Dynap, Dynactin associated protein, Mus musculus

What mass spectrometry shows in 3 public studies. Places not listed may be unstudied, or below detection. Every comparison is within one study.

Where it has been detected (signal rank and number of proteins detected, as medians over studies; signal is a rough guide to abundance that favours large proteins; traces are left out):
• primary myoblasts [#2100 of 4100 (1 study)]

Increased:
• mouse EPP2 pancreatic cancer cells with doxycycline-induced Cas9 | Elp3 knockout vs control, both DMSO | quantified only in Elp3 KO DMSO (n=5)
• mouse EPP2 pancreatic cancer cells with doxycycline-induced Cas9 | Ctu1 knockout vs control, both with 50 nM rapamycin | 3.2× (n=5)
• mouse EPP2 pancreatic cancer cells with doxycycline-induced Cas9 | Elp3 knockout vs control, both with 50 nM rapamycin | 5.5× (n=5)
• mouse EPP2 pancreatic cancer cells with doxycycline-induced Cas9 | 50 nM rapamycin (40 h) vs DMSO in Elp3 knockout cells | 3.4× (n=5)
• oocytes isolated from mouse ovaries | postnatal day 15 vs day 10 | quantified only in P15 (n=6)